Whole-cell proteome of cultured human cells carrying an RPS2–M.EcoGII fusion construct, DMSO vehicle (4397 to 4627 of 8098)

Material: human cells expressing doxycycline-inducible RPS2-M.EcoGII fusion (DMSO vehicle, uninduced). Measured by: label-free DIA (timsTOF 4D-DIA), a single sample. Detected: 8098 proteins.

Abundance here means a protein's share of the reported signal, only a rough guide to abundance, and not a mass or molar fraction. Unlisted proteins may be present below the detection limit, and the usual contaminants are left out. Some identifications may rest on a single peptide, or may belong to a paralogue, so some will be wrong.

4397. FKBP15 (FK506-binding protein 15) — 25 ppm
4398. SASS6 (Spindle assembly abnormal protein 6 homolog) — 25 ppm
4399. SC5D (Lathosterol oxidase) — 25 ppm
4400. LMBR1 (Limb region 1 protein homolog) — 25 ppm
4401. MAPKAPK3 (MAP kinase-activated protein kinase 3) — 25 ppm
4402. SMG9 (Nonsense-mediated mRNA decay factor SMG9) — 25 ppm
4403. GGH (Gamma-glutamyl hydrolase) — 25 ppm
4404. KRAS (GTPase KRas) — 25 ppm
4405. ANKRD28 (Serine/threonine-protein phosphatase 6 regulatory ankyrin repeat subunit A) — 25 ppm
4406. CCDC71L (Coiled-coil domain-containing protein 71L) — 25 ppm
4407. GDAP1 (Ganglioside-induced differentiation-associated protein 1) — 25 ppm
4408. CCDC50 (Coiled-coil domain-containing protein 50) — 25 ppm
4409. CCDC71 (Coiled-coil domain-containing protein 71) — 25 ppm
4410. VPS18 (Vacuolar protein sorting-associated protein 18 homolog) — 25 ppm
4411. CLCN3 (H(+)/Cl(-) exchange transporter 3) — 25 ppm
4412. STEEP1 (STING ER exit protein) — 25 ppm
4413. CDCA5 (Sororin) — 25 ppm
4414. IPO13 (Importin-13) — 25 ppm
4415. CAMK1 (Calcium/calmodulin-dependent protein kinase type 1) — 25 ppm
4416. ASDURF (ASNSD1 upstream open reading frame protein) — 25 ppm
4417. DROSHA (Ribonuclease 3) — 25 ppm
4418. FAM76A (Protein FAM76A) — 25 ppm
4419. HEBP2 (Heme-binding protein 2) — 25 ppm
4420. NR3C1 (Glucocorticoid receptor) — 25 ppm
4421. ZNG1B/ZNG1A (Zinc-regulated GTPase metalloprotein activator 1B) — 25 ppm
4422. RBMXL1 (RNA binding motif protein, X-linked-like-1) — 25 ppm
4423. ZC3H7A (Zinc finger CCCH domain-containing protein 7A) — 25 ppm
4424. ZPR1 (Zinc finger protein ZPR1) — 25 ppm
4425. APOBEC3B/APOBEC3D (DNA dC->dU-editing enzyme APOBEC-3B) — 25 ppm
4426. LRSAM1 (E3 ubiquitin-protein ligase LRSAM1) — 25 ppm
4427. CCNC (Cyclin-C) — 25 ppm
4428. SELENOS (Selenoprotein S) — 25 ppm
4429. PHKB (Phosphorylase b kinase regulatory subunit beta) — 25 ppm
4430. BPNT2 (Golgi-resident adenosine 3',5'-bisphosphate 3'-phosphatase) — 25 ppm
4431. TMEM9 (Proton-transporting V-type ATPase complex assembly regulator TMEM9) — 25 ppm
4432. ENGASE (Cytosolic endo-beta-N-acetylglucosaminidase) — 25 ppm
4433. SF3B4 (Splicing factor 3B subunit 4) — 25 ppm
4434. PXN (Paxillin) — 25 ppm
4435. BNIP2 (BCL2/adenovirus E1B 19 kDa protein-interacting protein 2) — 25 ppm
4436. AVL9 (Late secretory pathway protein AVL9 homolog) — 25 ppm
4437. TSC22D4 (TSC22 domain family protein 4) — 25 ppm
4438. IFT56 (Intraflagellar transport protein 56) — 25 ppm
4439. NBR1 (Next to BRCA1 gene 1 protein) — 25 ppm
4440. BCL10 (B-cell lymphoma/leukemia 10) — 25 ppm
4441. CBX6 (Chromobox protein homolog 6) — 25 ppm
4442. ADA (Adenosine deaminase) — 25 ppm
4443. AGPAT3 (1-acyl-sn-glycerol-3-phosphate acyltransferase gamma) — 25 ppm
4444. DUS2 (tRNA-dihydrouridine(20) synthase [NAD(P)+]-like) — 25 ppm
4445. RPS6KA4 (Ribosomal protein S6 kinase alpha-4) — 25 ppm
4446. SYF2 (Pre-mRNA-splicing factor SYF2) — 25 ppm
4447. MAP3K4 (Mitogen-activated protein kinase kinase kinase 4) — 25 ppm
4448. NSMCE1 (Non-structural maintenance of chromosomes element 1 homolog) — 25 ppm
4449. MKNK1 (MAP kinase-interacting serine/threonine-protein kinase 1) — 25 ppm
4450. PROCR (Endothelial protein C receptor) — 25 ppm
4451. MYO18A (Unconventional myosin-XVIIIa) — 25 ppm
4452. SIRT5 (NAD-dependent protein deacylase sirtuin-5, mitochondrial) — 25 ppm
4453. STAT5B (Signal transducer and activator of transcription 5B) — 25 ppm
4454. PARG (Poly(ADP-ribose) glycohydrolase) — 25 ppm
4455. CUX2/CUX1 (Homeobox protein cut-like 2) — 25 ppm
4456. SNX30 (Sorting nexin-30) — 25 ppm
4457. BCAS2 (Pre-mRNA-splicing factor SPF27) — 25 ppm
4458. SETMAR (Histone-lysine N-methyltransferase SETMAR) — 25 ppm
4459. KIAA1143 (Uncharacterized protein KIAA1143) — 25 ppm
4460. SMC6 (Structural maintenance of chromosomes protein 6) — 25 ppm
4461. MTHFSD (Methenyltetrahydrofolate synthase domain-containing protein) — 25 ppm
4462. ASXL2 (Putative Polycomb group protein ASXL2) — 25 ppm
4463. WDR54 (WD repeat-containing protein 54) — 25 ppm
4464. GPATCH11 (G patch domain-containing protein 11) — 25 ppm
4465. OMA1 (Metalloendopeptidase OMA1, mitochondrial) — 25 ppm
4466. CD81 (CD81 antigen) — 25 ppm
4467. FAM8A1 (Protein FAM8A1) — 25 ppm
4468. SLC18B1 (MFS-type transporter SLC18B1) — 25 ppm
4469. HIF1AN (Hypoxia-inducible factor 1-alpha inhibitor) — 25 ppm
4470. TMEM256 (Transmembrane protein 256) — 25 ppm
4471. ZIC2 (Zinc finger protein ZIC 2) — 25 ppm
4472. CIR1 (Corepressor interacting with RBPJ 1) — 25 ppm
4473. MMGT1 (ER membrane protein complex subunit 5) — 25 ppm
4474. CPS1 (Carbamoyl-phosphate synthase [ammonia], mitochondrial) — 25 ppm
4475. ACTR8 (Actin-related protein 8) — 25 ppm
4476. MARS2 (Methionine--tRNA ligase, mitochondrial) — 25 ppm
4477. SCYL1 (N-terminal kinase-like protein) — 25 ppm
4478. ACTA2/ACTA1/ACTC1/… (Actin, aortic smooth muscle) — 25 ppm
4479. ANO6 (Anoctamin-6) — 24 ppm
4480. CHCHD7 (Coiled-coil-helix-coiled-coil-helix domain-containing protein 7) — 24 ppm
4481. ERAP1 (Endoplasmic reticulum aminopeptidase 1) — 24 ppm
4482. CHCHD6 (MICOS complex subunit MIC25) — 24 ppm
4483. CLTA (Clathrin light chain A) — 24 ppm
4484. DUSP11 (RNA/RNP complex-1-interacting phosphatase) — 24 ppm
4485. SETDB1 (Histone-lysine N-methyltransferase SETDB1) — 24 ppm
4486. MTARC2 (Mitochondrial amidoxime reducing component 2) — 24 ppm
4487. STX18 (Syntaxin-18) — 24 ppm
4488. CDC34/UBE2R2 (Ubiquitin-conjugating enzyme E2 R1) — 24 ppm
4489. SETD2 (Histone-lysine N-methyltransferase SETD2) — 24 ppm
4490. GLMP (Glycosylated lysosomal membrane protein) — 24 ppm
4491. DCAKD (Dephospho-CoA kinase domain-containing protein) — 24 ppm
4492. COG1 (Conserved oligomeric Golgi complex subunit 1) — 24 ppm
4493. LGALS3BP (Galectin-3-binding protein) — 24 ppm
4494. DNAJC21 (DnaJ homolog subfamily C member 21) — 24 ppm
4495. ANKMY2 (Ankyrin repeat and MYND domain-containing protein 2) — 24 ppm
4496. ZKSCAN4 (Zinc finger protein with KRAB and SCAN domains 4) — 24 ppm
4497. HIC2 (Hypermethylated in cancer 2 protein) — 24 ppm
4498. RFX1/RFX3/RFX2 (MHC class II regulatory factor RFX1) — 24 ppm
4499. ACTR3B/ACTR3C (Actin-related protein 3B) — 24 ppm
4500. CHD2 (Chromodomain-helicase-DNA-binding protein 2) — 24 ppm
4501. S100A10 (Protein S100-A10) — 24 ppm
4502. MAN2B1 (Lysosomal alpha-mannosidase) — 24 ppm
4503. SKA1 (SKA complex subunit 1) — 24 ppm
4504. RPUSD4 (Pseudouridylate synthase RPUSD4, mitochondrial) — 24 ppm
4505. PRORP (Mitochondrial ribonuclease P catalytic subunit) — 24 ppm
4506. EXD2 (Exonuclease 3'-5' domain-containing protein 2) — 24 ppm
4507. FBXL19 (F-box/LRR-repeat protein 19) — 24 ppm
4508. INTS5 (Integrator complex subunit 5) — 24 ppm
4509. RPP25L (Ribonuclease P protein subunit p25-like protein) — 24 ppm
4510. KIAA0319L (Dyslexia-associated protein KIAA0319-like protein) — 24 ppm
4511. TJAP1 (Tight junction-associated protein 1) — 24 ppm
4512. USP28 (Ubiquitin carboxyl-terminal hydrolase 28) — 24 ppm
4513. MAP2K3 (Dual specificity mitogen-activated protein kinase kinase 3) — 24 ppm
4514. ZNF22 (Zinc finger protein 22) — 24 ppm
4515. ACAP2 (Arf-GAP with coiled-coil, ANK repeat and PH domain-containing protein 2) — 24 ppm
4516. USP25 (Ubiquitin carboxyl-terminal hydrolase 25) — 24 ppm
4517. SURF2 (Surfeit locus protein 2) — 24 ppm
4518. DHPS (Deoxyhypusine synthase) — 24 ppm
4519. STXBP5/STXBP5L (Syntaxin-binding protein 5) — 24 ppm
4520. NT5C (5'(3')-deoxyribonucleotidase, cytosolic type) — 24 ppm
4521. BRIP1 (Fanconi anemia group J protein) — 24 ppm
4522. TDP1 (Tyrosyl-DNA phosphodiesterase 1) — 24 ppm
4523. NRDE2 (Nuclear exosome regulator NRDE2) — 24 ppm
4524. COQ2 (4-hydroxybenzoate polyprenyltransferase, mitochondrial) — 24 ppm
4525. PALM2AKAP2 (PALM2-AKAP2 fusion protein) — 24 ppm
4526. TTC13 (Tetratricopeptide repeat protein 13) — 24 ppm
4527. LIN54 (Protein lin-54 homolog) — 24 ppm
4528. CD109 (CD109 antigen) — 24 ppm
4529. POGK (Pogo transposable element with KRAB domain) — 24 ppm
4530. TIMMDC1 (Complex I assembly factor TIMMDC1, mitochondrial) — 24 ppm
4531. DNAJB4 (DnaJ homolog subfamily B member 4) — 24 ppm
4532. WDR13 (WD repeat-containing protein 13) — 24 ppm
4533. SKA2 (Spindle and kinetochore-associated protein 2) — 24 ppm
4534. SMYD3 (Histone-lysine N-methyltransferase SMYD3) — 24 ppm
4535. SLC41A1/SLC41A2/SLC41A3 (Solute carrier family 41 member 1) — 24 ppm
4536. ITGAV (Integrin alpha-V) — 24 ppm
4537. SUPT7L (STAGA complex 65 subunit gamma) — 24 ppm
4538. L3MBTL2 (Lethal(3)malignant brain tumor-like protein 2) — 24 ppm
4539. TTC9C (Tetratricopeptide repeat protein 9C) — 24 ppm
4540. CDC42BPB (Serine/threonine-protein kinase MRCK beta) — 24 ppm
4541. PPP1R13L (RelA-associated inhibitor) — 24 ppm
4542. ARG2 (Arginase-2, mitochondrial) — 24 ppm
4543. DENND10/DENND10P1 (DENN domain-containing protein 10) — 24 ppm
4544. FIBP (Acidic fibroblast growth factor intracellular-binding protein) — 24 ppm
4545. ABL2 (Tyrosine-protein kinase ABL2) — 24 ppm
4546. NARF (Nuclear prelamin A recognition factor) — 24 ppm
4547. ZDHHC5 (Palmitoyltransferase ZDHHC5) — 24 ppm
4548. ABCC1 (Multidrug resistance-associated protein 1) — 24 ppm
4549. ZNHIT1 (Zinc finger HIT domain-containing protein 1) — 24 ppm
4550. XRCC3 (DNA repair protein XRCC3) — 24 ppm
4551. SORBS3 (Vinexin) — 24 ppm
4552. ASRGL1 (Isoaspartyl peptidase/L-asparaginase) — 24 ppm
4553. PROSER2 (Proline and serine-rich protein 2) — 24 ppm
4554. FLVCR1 (Choline/ethanolamine transporter FLVCR1) — 24 ppm
4555. ASAP1 (Arf-GAP with SH3 domain, ANK repeat and PH domain-containing protein 1) — 24 ppm
4556. LYSMD1/LYSMD2 (LysM and putative peptidoglycan-binding domain-containing protein 1) — 24 ppm
4557. MRPS14 (Small ribosomal subunit protein uS14m) — 24 ppm
4558. MYO1E (Unconventional myosin-Ie) — 24 ppm
4559. RETSAT (All-trans-retinol 13,14-reductase) — 24 ppm
4560. RPS6KB2 (Ribosomal protein S6 kinase beta-2) — 24 ppm
4561. SH2B1 (SH2B adapter protein 1) — 24 ppm
4562. PFKFB4 (6-phosphofructo-2-kinase/fructose-2,6-bisphosphatase 4) — 24 ppm
4563. HEXIM1 (Protein HEXIM1) — 24 ppm
4564. CENATAC (Centrosomal AT-AC splicing factor) — 24 ppm
4565. YIPF5 (Protein YIPF5) — 24 ppm
4566. NT5C3A (Cytosolic 5'-nucleotidase 3A) — 24 ppm
4567. RUSF1 (RUS family member 1) — 24 ppm
4568. CACHD1 (VWFA and cache domain-containing protein 1) — 24 ppm
4569. POLR3K (DNA-directed RNA polymerase III subunit RPC10) — 24 ppm
4570. TATDN1 (Deoxyribonuclease TATDN1) — 24 ppm
4571. AMBRA1 (Activating molecule in BECN1-regulated autophagy protein 1) — 23 ppm
4572. OSBPL3 (Oxysterol-binding protein-related protein 3) — 23 ppm
4573. ABR (Active breakpoint cluster region-related protein) — 23 ppm
4574. INSR (Insulin receptor) — 23 ppm
4575. USP46 (Ubiquitin carboxyl-terminal hydrolase 46) — 23 ppm
4576. RAET1G/ULBP2/RAET1L (UL-16 binding protein 5) — 23 ppm
4577. CRYBG3 (Very large A-kinase anchor protein) — 23 ppm
4578. WAC (WW domain-containing adapter protein with coiled-coil) — 23 ppm
4579. ZSWIM5/ZSWIM6 (Zinc finger SWIM domain-containing protein 5) — 23 ppm
4580. FEM1B (Protein fem-1 homolog B) — 23 ppm
4581. UBQLN2 (Ubiquilin-2) — 23 ppm
4582. DEGS1 (Sphingolipid delta(4)-desaturase DES1) — 23 ppm
4583. CLK2 (Dual specificity protein kinase CLK2) — 23 ppm
4584. MTMR9 (Myotubularin-related protein 9) — 23 ppm
4585. LRP1 (Prolow-density lipoprotein receptor-related protein 1) — 23 ppm
4586. ZFYVE1 (Zinc finger FYVE domain-containing protein 1) — 23 ppm
4587. PLEKHA2 (Pleckstrin homology domain-containing family A member 2) — 23 ppm
4588. EPN2 (Epsin-2) — 23 ppm
4589. FKBPL (FK506-binding protein-like) — 23 ppm
4590. ICOSLG (ICOS ligand) — 23 ppm
4591. ZNF384 (Zinc finger protein 384) — 23 ppm
4592. DBI (Acyl-CoA-binding protein) — 23 ppm
4593. TEX2 (Testis-expressed protein 2) — 23 ppm
4594. CD320 (CD320 antigen) — 23 ppm
4595. TGIF2/TGIF1 (Homeobox protein TGIF2) — 23 ppm
4596. ORMDL2 (ORM1-like protein 2) — 23 ppm
4597. CSPG4 (Chondroitin sulfate proteoglycan 4) — 23 ppm
4598. KIAA0930 (Uncharacterized protein KIAA0930) — 23 ppm
4599. CTIF (CBP80/20-dependent translation initiation factor) — 23 ppm
4600. RASSF8 (Ras association domain-containing protein 8) — 23 ppm
4601. DHX35 (Probable ATP-dependent RNA helicase DHX35) — 23 ppm
4602. INA (Alpha-internexin) — 23 ppm
4603. RASL10B (Ras-like protein family member 10B) — 23 ppm
4604. CCDC8 (Coiled-coil domain-containing protein 8) — 23 ppm
4605. IQGAP2 (Ras GTPase-activating-like protein IQGAP2) — 23 ppm
4606. R3HCC1L (Coiled-coil domain-containing protein R3HCC1L) — 23 ppm
4607. KMT2D (Histone-lysine N-methyltransferase 2D) — 23 ppm
4608. CAAP1 (Caspase activity and apoptosis inhibitor 1) — 23 ppm
4609. XPO4 (Exportin-4) — 23 ppm
4610. NCOR2 (Nuclear receptor corepressor 2) — 23 ppm
4611. SLC11A2 (Natural resistance-associated macrophage protein 2) — 23 ppm
4612. CYSTM1 (Cysteine-rich and transmembrane domain-containing protein 1) — 23 ppm
4613. ARHGEF11 (Rho guanine nucleotide exchange factor 11) — 23 ppm
4614. DPP8 (Dipeptidyl peptidase 8) — 23 ppm
4615. RNF5 (E3 ubiquitin-protein ligase RNF5) — 23 ppm
4616. TRAPPC12 (Trafficking protein particle complex subunit 12) — 23 ppm
4617. EARS2 (Nondiscriminating glutamyl-tRNA synthetase EARS2, mitochondrial) — 23 ppm
4618. P2RX4 (P2X purinoceptor 4) — 23 ppm
4619. BUB1 (Mitotic checkpoint serine/threonine-protein kinase BUB1) — 23 ppm
4620. SGO2 (Shugoshin 2) — 23 ppm
4621. GPN1 (GPN-loop GTPase 1) — 23 ppm
4622. HIBADH (3-hydroxyisobutyrate dehydrogenase, mitochondrial) — 23 ppm
4623. KDSR (3-ketodihydrosphingosine reductase) — 23 ppm
4624. ACTMAP (Actin maturation protease) — 23 ppm
4625. ABHD11 (sn-1-specific diacylglycerol lipase ABHD11) — 23 ppm
4626. MSTO1 (Protein misato homolog 1) — 23 ppm
4627. IGSF8 (Immunoglobulin superfamily member 8) — 23 ppm